mrpl39 Large ribosomal subunit protein mL39, Danio rerio

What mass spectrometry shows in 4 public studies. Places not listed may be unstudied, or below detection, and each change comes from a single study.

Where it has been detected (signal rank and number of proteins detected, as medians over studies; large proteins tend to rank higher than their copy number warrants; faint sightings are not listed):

larval trunk  #2000 of 6800 (1 study)
embryo  #1900 of 3800 (1 study)
PAC2 cells  #3200 of 6400 (1 study)
ventricle  #2900 of 5000 (1 study)
atrium  #3400 of 5300 (1 study)

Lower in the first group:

day 28 (late stationary phase) vs day 4 (early exponential phase), in zebrafish PAC2 embryonic cell line cultured cells: 1.7× (n=3)
day 18 (early stationary phase) vs day 7 (mid-exponential phase), in zebrafish PAC2 embryonic cell line cultured cells: 1.7× (n=3)